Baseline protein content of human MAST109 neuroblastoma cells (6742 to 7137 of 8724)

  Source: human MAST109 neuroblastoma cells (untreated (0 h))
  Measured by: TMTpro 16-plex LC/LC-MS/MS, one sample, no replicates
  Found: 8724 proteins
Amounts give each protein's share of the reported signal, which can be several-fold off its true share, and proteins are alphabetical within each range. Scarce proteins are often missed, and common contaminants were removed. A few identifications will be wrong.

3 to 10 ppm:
ACSL6 (Long-chain-fatty-acid--CoA ligase 6); ACSS1 (Acetyl-coenzyme A synthetase 2-like, mitochondrial); ACTR6 (Actin-related protein 6); ADAM15 (Disintegrin and metalloproteinase domain-containing protein 15); ADAMTS9 (A disintegrin and metalloproteinase with thrombospondin motifs 9); ADISSP (Adipose-secreted signaling protein); AEBP2 (Zinc finger protein AEBP2); AFG1L (AFG1-like ATPase); AGPAT4 (1-acyl-sn-glycerol-3-phosphate acyltransferase delta); ANKRD39 (Ankyrin repeat domain-containing protein 39); ANKRD50 (Ankyrin repeat domain-containing protein 50); APLF (Aprataxin and PNK-like factor); ARF6 (ADP-ribosylation factor 6); ARHGAP29 (Rho GTPase-activating protein 29); ARHGAP32 (Rho GTPase-activating protein 32); ARHGAP36 (Rho GTPase-activating protein 36).
ARL16 (ADP-ribosylation factor-like protein 16); ARMC7 (Armadillo repeat-containing protein 7); ATCAY (Caytaxin); ATF7 (Cyclic AMP-dependent transcription factor ATF-7); ATG4B (Cysteine protease ATG4B); ATN1 (Atrophin-1); ATP10A (Phospholipid-transporting ATPase VA); ATP11B (Phospholipid-transporting ATPase IF); ATP5MC3 (ATP synthase F(0) complex subunit C3, mitochondrial); ATP6V1G2 (V-type proton ATPase subunit G 2); ATPAF1 (ATP synthase mitochondrial F1 complex assembly factor 1); ATXN7L3 (Ataxin-7-like protein 3); B3KR51 (cDNA FLJ33692 fis, clone BRAWH2003000); B3KUU7 (cDNA FLJ40663 fis, clone THYMU2020289, highly similar to Dual specificity protein kinase CLK3); B4DI95 (cDNA FLJ52955, moderately similar to Homo sapiens solute carrier family 25 (mitochondrial carrier); B4DJZ7 (cDNA FLJ54009, highly similar to Bardet-Biedl syndrome 1 protein).
B4DNH3 (cDNA FLJ57404, highly similar to Prolyl 3-hydroxylase 3); B4DYR8 (cDNA FLJ56473, highly similar to Zinc finger and BTB domain-containing protein 38); B4E2Z4 (cDNA FLJ61079, moderately similar to FH1/FH2 domain-containing protein); B4E3G2 (DNA topoisomerase); B4GAT1 (Beta-1,4-glucuronyltransferase 1); B7Z1X7 (cDNA FLJ59017); BACC1 (BPTF-associated chromatin complex component 1); BAG3 (BAG family molecular chaperone regulator 3); BAIAP2L1 (BAR/IMD domain-containing adapter protein 2-like 1); BANP (Protein BANP); BBS4 (BBSome complex member BBS4); BBS7 (BBSome complex member BBS7); BCS1L (Mitochondrial chaperone BCS1); BEND7 (BEN domain-containing protein 7); BMP7 (Bone morphogenetic protein 7); BORCS6 (BLOC-1-related complex subunit 6).
BTBD9 (BTB/POZ domain-containing protein 9); C15orf39 (Uncharacterized protein C15orf39); C3orf38 (Uncharacterized protein C3orf38); C6orf89 (Bombesin receptor-activated protein C6orf89); C9orf72 (Guanine nucleotide exchange factor C9orf72); CALCOCO1 (Calcium-binding and coiled-coil domain-containing protein 1); CANT1 (Soluble calcium-activated nucleotidase 1); CBX4 (E3 SUMO-protein ligase CBX4); CC2D1B (Coiled-coil and C2 domain-containing protein 1B); CCDC14 (Coiled-coil domain-containing protein 14); CCDC82 (Coiled-coil domain-containing protein 82); CCHCR1 (Alpha-helical coiled-coil rod protein); CCNT2 (Cyclin-T2); CCZ1 (Vacuolar fusion protein CCZ1 homolog); CD44 (CD44 antigen); CDC26 (Anaphase-promoting complex subunit CDC26).
CDK10 (Cyclin-dependent kinase 10); CDKN1B (Cyclin-dependent kinase inhibitor 1B); CENPN (Centromere protein N); CENPU (Centromere protein U); CHIC2 (Cysteine-rich hydrophobic domain-containing protein 2); CHPT1_102091507_450aa; CNOT7 (CCR4-NOT transcription complex subunit 7); COA4 (Cytochrome c oxidase assembly factor 4 homolog, mitochondrial); COL3A1 (Collagen alpha-1(III) chain); COLGALT2 (Procollagen galactosyltransferase 2); COMMD4 (COMM domain-containing protein 4); COQ7 (NADPH-dependent 3-demethoxyubiquinone 3-hydroxylase, mitochondrial); CPEB4 (Cytoplasmic polyadenylation element-binding protein 4); CROCC2 (Ciliary rootlet coiled-coil protein 2); CTF1 (Cardiotrophin-1); CTNNAL1 (Alpha-catulin).
CUEDC1 (CUE domain-containing protein 1); DCAF6 (DDB1- and CUL4-associated factor 6); DCBLD2 (Discoidin, CUB and LCCL domain-containing protein 2); DDI2 (Protein DDI1 homolog 2); DDR1 (Epithelial discoidin domain-containing receptor 1); DDRGK1 (DDRGK domain-containing protein 1); DEAF1 (Deformed epidermal autoregulatory factor 1 homolog); DGCR6L (Protein DGCR6L); DGKZ (Diacylglycerol kinase zeta); DHRS7B (Dehydrogenase/reductase SDR family member 7B); DKFZp667F1810 (Uncharacterized protein DKFZp667F1810); DLX6 (Homeobox protein DLX-6); DMWD (Dystrophia myotonica WD repeat-containing protein); DNAJA4 (DnaJ homolog subfamily A member 4); DNASE2 (Deoxyribonuclease-2-alpha); DNLZ (DNL-type zinc finger protein).
DNMBP (Dynamin-binding protein); DPF3 (Zinc finger protein DPF3); DSP (Desmoplakin); DTX1 (E3 ubiquitin-protein ligase DTX1); DUSP3 (Dual specificity protein phosphatase 3); E2F5 (Transcription factor E2F5); EEF1AKMT4 (EEF1A lysine methyltransferase 4); EFNB1 (Ephrin-B1); EHBP1L1 (EH domain-binding protein 1-like protein 1); EIF4EBP1 (Eukaryotic translation initiation factor 4E-binding protein 1); EML3 (Echinoderm microtubule-associated protein-like 3); ESRRG (Estrogen-related receptor gamma); EXOC3L2 (Exocyst complex component 3-like protein 2); FAHD1 (Oxaloacetate tautomerase FAHD1, mitochondrial); FAM111B (Serine protease FAM111B); FAM168A (Protein FAM168A).
FAM177A1 (Protein FAM177A1); FAM221A (Protein FAM221A); FAM3A (Protein FAM3A); FBF1 (Fas-binding factor 1); FBLN1 (Fibulin-1); FBXW7 (F-box/WD repeat-containing protein 7); FDX1 (Adrenodoxin, mitochondrial); FHIP1B (FHF complex subunit HOOK-interacting protein 1B); FHIP2A (FHF complex subunit HOOK interacting protein 2A); FHIP2B (FHF complex subunit HOOK-interacting protein 2B); FLRT2 (Leucine-rich repeat transmembrane protein FLRT2); FMN2 (Formin-2); FNDC3B (Fibronectin type III domain-containing protein 3B); FRAS1 (Extracellular matrix organizing protein FRAS1); FRMD5 (FERM domain-containing protein 5); FZD2 (Frizzled-2).
GALNT16 (Polypeptide N-acetylgalactosaminyltransferase 16); GAREM2 (GRB2-associated and regulator of MAPK protein 2); GCLM (Glutamate--cysteine ligase regulatory subunit); GDAP2 (Ganglioside-induced differentiation-associated protein 2); GFRA2 (GDNF family receptor alpha-2); GLT8D1 (Glycosyltransferase 8 domain-containing protein 1); GMEB2 (Glucocorticoid modulatory element-binding protein 2); GNG10 (Guanine nucleotide-binding protein G(I)/G(S)/G(O) subunit gamma-10); GNPNAT1 (Glucosamine 6-phosphate N-acetyltransferase); GREB1 (Protein GREB1); GUSB (Beta-glucuronidase); HERPUD1 (Homocysteine-responsive endoplasmic reticulum-resident ubiquitin-like domain member 1 protein); HOXD10 (Homeobox protein Hox-D10); HOXD11 (Homeobox protein Hox-D11); HPSE (Heparanase); HSBP1 (Heat shock factor-binding protein 1).
HSCB (Iron-sulfur cluster co-chaperone protein HscB); ING1 (Inhibitor of growth protein 1); INIP (SOSS complex subunit C); INSM2 (Insulinoma-associated protein 2); INSR (Insulin receptor); INVS (Inversin); JAM2 (Junctional adhesion molecule B); JRKL (Jerky protein homolog-like); KBTBD6 (Kelch repeat and BTB domain-containing protein 6); KBTBD7 (Kelch repeat and BTB domain-containing protein 7); KCNAB2 (Voltage-gated potassium channel subunit beta-2); KCTD16 (BTB/POZ domain-containing protein KCTD16); KCTD2 (BTB/POZ domain-containing protein KCTD2); KCTD20 (BTB/POZ domain-containing protein KCTD20); KHDC4 (KH homology domain-containing protein 4); KLHDC4 (Kelch domain-containing protein 4).
KLHL42 (Kelch-like protein 42); KMT5B (Histone-lysine N-methyltransferase KMT5B); LAMP2 (Lysosome-associated membrane glycoprotein 2); LARP6 (La-related protein 6); LAYN (Layilin); LIN28B (Protein lin-28 homolog B); LMO7 (LIM domain only protein 7); LOC392742 (Similar to Piccolo protein (Aczonin)); LRFN3 (Leucine-rich repeat and fibronectin type-III domain-containing protein 3); LRRC7 (Leucine-rich repeat-containing protein 7); LRRC8C (Volume-regulated anion channel subunit LRRC8C); LRRN1 (Leucine-rich repeat neuronal protein 1); LYRM2 (LYR motif-containing protein 2); LZTR1 (Leucine-zipper-like transcriptional regulator 1); M6PR (Cation-dependent mannose-6-phosphate receptor); MAEA (E3 ubiquitin-protein transferase MAEA).
MANEA (Glycoprotein endo-alpha-1,2-mannosidase); MBTPS1 (Membrane-bound transcription factor site-1 protease); MDM1 (Nuclear protein MDM1); MECR (Enoyl-[acyl-carrier-protein] reductase, mitochondrial); MED13L (Mediator of RNA polymerase II transcription subunit 13-like); MED9 (Mediator of RNA polymerase II transcription subunit 9); MIB2 (E3 ubiquitin-protein ligase MIB2); MLLT6 (Protein AF-17); MMGT1 (ER membrane protein complex subunit 5); MOB2 (MOB kinase activator 2); MT-CO2 (Cytochrome c oxidase subunit 2); MTERF4 (Transcription termination factor 4, mitochondrial); MTFMT (Methionyl-tRNA formyltransferase, mitochondrial); MYH7 (Myosin-7); MYO18B (Unconventional myosin-XVIIIb); MYZAP (Myocardial zonula adherens protein).
NAB1 (NGFI-A-binding protein 1); NAGA (Alpha-N-acetylgalactosaminidase); NARS2 (Asparaginyl-tRNA synthetase); NAXD (ATP-dependent (S)-NAD(P)H-hydrate dehydratase); NBEAL1 (Neurobeachin-like protein 1); NBEAL2 (Neurobeachin-like protein 2); NDRG1 (Protein NDRG1); NDUFB1 (NADH dehydrogenase [ubiquinone] 1 beta subcomplex subunit 1); NEDD9 (Enhancer of filamentation 1); NEK2 (Serine/threonine-protein kinase Nek2); NEMP1 (Nuclear envelope integral membrane protein 1); NFIA (Nuclear factor 1 A-type); NFIX (Nuclear factor 1); NFKBIL1 (NF-kappa-B inhibitor-like protein 1); NKAP (NF-kappa-B-activating protein); NPC1 (NPC intracellular cholesterol transporter 1).
NPY (Pro-neuropeptide Y); NR2F6 (Nuclear receptor subfamily 2 group F member 6); NRXN1 (Neurexin-1); NUBPL (Iron-sulfur cluster transfer protein NUBPL); NUP42 (Nucleoporin NUP42); NXT1 (NTF2-related export protein 1); NXT2 (NTF2-related export protein 2); ORC1 (Origin recognition complex subunit 1); OSBPL10 (Oxysterol-binding protein-related protein 10); OSBPL2 (Oxysterol-binding protein-related protein 2); OXCT2 (Succinyl-CoA:3-ketoacid coenzyme A transferase 2, mitochondrial); OXR1 (Oxidation resistance protein 1); OXSM (3-oxoacyl-[acyl-carrier-protein] synthase, mitochondrial); PAAT (ATPase PAAT); PAK5 (Serine/threonine-protein kinase PAK 5); PANK2 (Pantothenate kinase 2, mitochondrial).
PANK3 (Pantothenate kinase 3); PARP4 (Protein mono-ADP-ribosyltransferase PARP4); PBX2 (Pre-B-cell leukemia transcription factor 2); PCDH1 (Protocadherin-1); PCLO (Protein piccolo); PDCD2 (Programmed cell death protein 2); PDE3A (cGMP-inhibited 3',5'-cyclic phosphodiesterase 3A); PDLIM7 (PDZ and LIM domain protein 7); PDPK1 (3-phosphoinositide-dependent protein kinase 1); PDRG1 (p53 and DNA damage-regulated protein 1); PDZD2 (PDZ domain-containing protein 2); PDZD4 (PDZ domain-containing protein 4); PGS1 (CDP-diacylglycerol--glycerol-3-phosphate 3-phosphatidyltransferase, mitochondrial); PHF12 (PHD finger protein 12); PHLPP1 (PH domain leucine-rich repeat-containing protein phosphatase 1); PHYHIP (Phytanoyl-CoA hydroxylase-interacting protein).
PI4KB (Phosphatidylinositol 4-kinase beta); PIGO (GPI ethanolamine phosphate transferase 3, catalytic subunit); PIGW (Glucosaminyl-phosphatidylinositol-acyltransferase PIGW); PIP4K2C (Phosphatidylinositol 5-phosphate 4-kinase type-2 gamma); PLCD1 (1-phosphatidylinositol 4,5-bisphosphate phosphodiesterase delta-1); PLD2 (Phospholipase D2); PLEKHA7 (Pleckstrin homology domain-containing family A member 7); PLEKHD1 (Pleckstrin homology domain-containing family D member 1); PLXNC1 (Plexin-C1); POLL (DNA polymerase lambda); POMT1 (Protein O-mannosyl-transferase 1); PPP1R26 (Protein phosphatase 1 regulatory subunit 26); PPP1R35 (Protein phosphatase 1 regulatory subunit 35); PPP1R3D (Protein phosphatase 1 regulatory subunit 3D); PRKAB1 (5'-AMP-activated protein kinase subunit beta-1); PSD2 (PH and SEC7 domain-containing protein 2).
PSRC1 (Proline/serine-rich coiled-coil protein 1); PTPRJ (Receptor-type tyrosine-protein phosphatase eta); PTPRN (Receptor-type tyrosine-protein phosphatase-like N); PXYLP1 (2-phosphoxylose phosphatase 1); Q6ZNQ5 (DNA helicase); Q6ZQP0 (cDNA FLJ46612 fis, clone TKIDN2011051); QPCTL (Glutaminyl-peptide cyclotransferase-like protein); RAD17 (Cell cycle checkpoint protein RAD17); RAD51C (DNA repair protein RAD51 homolog 3); RASA4B (Ras GTPase-activating protein 4B); RASAL3 (RAS protein activator like-3); RASSF10 (Ras association domain-containing protein 10); RBFA (Putative ribosome-binding factor A, mitochondrial); RBM7 (RNA-binding protein 7); RCN3 (Reticulocalbin-3); REPIN1 (DNA-binding protein REPIN1).
RIMS4 (Regulating synaptic membrane exocytosis protein 4); RIPK1 (Receptor-interacting serine/threonine-protein kinase 1); RNF31 (E3 ubiquitin-protein ligase RNF31); RNF34 (E3 ubiquitin-protein ligase RNF34); ROBO1 (Roundabout homolog 1); RPH3A (Rabphilin-3A); RUNDC1 (RUN domain-containing protein 1); RXRA (Retinoic acid receptor RXR-alpha); RYR1 (Ryanodine receptor 1); SCAMP4 (Secretory carrier-associated membrane protein 4); SDC1 (Syndecan-1); SEC31B (Protein transport protein Sec31B); SENP7 (Sentrin-specific protease 7); SETBP1 (SET-binding protein); SETD5 (Histone-lysine N-methyltransferase SETD5); SGPP2 (Sphingosine-1-phosphate phosphatase 2).
SH2B1 (SH2B adapter protein 1); SH2B2 (SH2B adapter protein 2); SH3BP5L (SH3 domain-binding protein 5-like); SHB (SH2 domain-containing adapter protein B); SIRT5 (NAD-dependent protein deacylase sirtuin-5, mitochondrial); SIRT6 (NAD-dependent protein deacylase sirtuin-6); SLC17A5 (Solute carrier family 17 (Anion/sugar transporter), member 5, isoform CRA_a); SLC20A1 (Sodium-dependent phosphate transporter 1); SLC25A23 (Mitochondrial adenyl nucleotide antiporter SLC25A23); SLC25A33 (Solute carrier family 25 member 33); SLC25A44 (Solute carrier family 25 member 44); SLC26A11 (Sodium-independent sulfate anion transporter); SLC29A1 (Equilibrative nucleoside transporter 1); SLC29A3 (Equilibrative nucleoside transporter 3); SLC30A3 (Probable proton-coupled zinc antiporter SLC30A3); SLC44A1 (Choline transporter-like protein 1).
SLC8A1 (Sodium/calcium exchanger 1); SLIT2 (Slit homolog 2 protein); SLIT3 (Slit homolog 3 protein); SLITRK4 (SLIT and NTRK-like protein 4); SLX4IP (Protein SLX4IP); SNRK (SNF-related serine/threonine-protein kinase); SNX16 (Sorting nexin-16); SNX25 (Sorting nexin-25); SORCS3 (VPS10 domain-containing receptor SorCS3); SOX6 (Transcription factor SOX-6); SP1 (Transcription factor Sp1); SP2 (Transcription factor Sp2); SP3 (Transcription factor Sp3); SPG21 (Maspardin); SPNS1 (Protein spinster homolog 1); SPOP (Speckle-type POZ protein).
SPRED2 (Sprouty-related, EVH1 domain-containing protein 2); SPRY1 (Protein sprouty homolog 1); SPRY4 (Protein sprouty homolog 4); SRGAP2 (SLIT-ROBO Rho GTPase-activating protein 2); SSBP3 (Single-stranded DNA-binding protein 3); SSR1 (Translocon-associated protein subunit alpha); STARD9 (StAR-related lipid transfer protein 9); STX8 (Syntaxin-8); STXBP5L (Syntaxin-binding protein 5-like); SUCO (SUN domain-containing ossification factor); SULF2 (Extracellular sulfatase Sulf-2); SUMF2 (Inactive C-alpha-formylglycine-generating enzyme 2); SUPT20H (Transcription factor SPT20 homolog); SVIP (Small VCP/p97-interacting protein); SYT11 (Synaptotagmin-11); SYT7 (Synaptotagmin-7).
TADA3 (Transcriptional adapter 3); TAF11 (Transcription initiation factor TFIID subunit 11); TBC1D9 (TBC1 domain family member 9); TCEAL2 (Transcription elongation factor A protein-like 2); TCEAL7 (Transcription elongation factor A protein-like 7); TCTN2 (Tectonic-2); TET2 (Methylcytosine dioxygenase TET2); TGS1 (Trimethylguanosine synthase); THAP11 (THAP domain-containing protein 11); THBS1 (Thrombospondin-1); TIGD5 (Tigger transposable element-derived protein 5); TIMM23 (Mitochondrial import inner membrane translocase subunit Tim23); TMEM131L (Transmembrane protein 131-like); TMEM169 (Transmembrane protein 169); TMEM67 (Meckelin); TMEM9 (Proton-transporting V-type ATPase complex assembly regulator TMEM9).
TMPPE (Transmembrane protein with metallophosphoesterase domain); TNC (Tenascin); TNS3 (Tensin-3); TP53RK (EKC/KEOPS complex subunit TP53RK); TRABD (TraB domain-containing protein); TSNAXIP1 (Translin-associated factor X-interacting protein 1); TTLL4 (Tubulin monoglutamylase TTLL4); TUBE1 (Tubulin epsilon chain); UACA (Uveal autoantigen with coiled-coil domains and ankyrin repeats); UBTD1 (Ubiquitin domain-containing protein 1); UCK1 (Uridine-cytidine kinase 1); UEVLD (Ubiquitin-conjugating enzyme E2 variant 3); ULK1 (Serine/threonine-protein kinase ULK1); UMAD1 (UBAP1-MVB12-associated (UMA)-domain containing protein 1); UNC5B (Netrin receptor UNC5B); UQCC1 (Ubiquinol-cytochrome c reductase complex assembly factor 1).
URGCP (Up-regulator of cell proliferation); UTY (Histone demethylase UTY); VAV3 (VAV3); VPS37D (Vacuolar protein sorting-associated protein 37D); WDFY1 (WD repeat and FYVE domain-containing protein 1); WDFY4 (WD repeat- and FYVE domain-containing protein 4); WDR45 (WD repeat domain phosphoinositide-interacting protein 4); YIPF3 (Protein YIPF3); ZBED4 (Zinc finger BED domain-containing protein 4); ZC3H12C (Probable ribonuclease ZC3H12C); ZCCHC7 (Zinc finger CCHC domain-containing protein 7); ZDBF2 (DBF4-type zinc finger-containing protein 2); ZDHHC13 (Palmitoyltransferase ZDHHC13); ZHX3 (Zinc fingers and homeoboxes protein 3); ZMYM1 (Zinc finger MYM-type protein 1); ZNF251 (Zinc finger protein 251).
ZNF362 (Zinc finger protein 362); ZNF384 (Zinc finger protein 384); ZNF398 (Zinc finger protein 398); ZNF410 (Zinc finger protein 410); ZNF606 (Zinc finger protein 606); ZNF639 (Zinc finger protein 639); ZNF649 (Zinc finger protein 649); ZNF740 (Zinc finger protein 740); ZNF845 (Zinc finger protein 845); ZNF853 (Zinc finger protein 853); ZRANB3 (DNA annealing helicase and endonuclease ZRANB3); ZUP1 (Zinc finger-containing ubiquitin peptidase 1).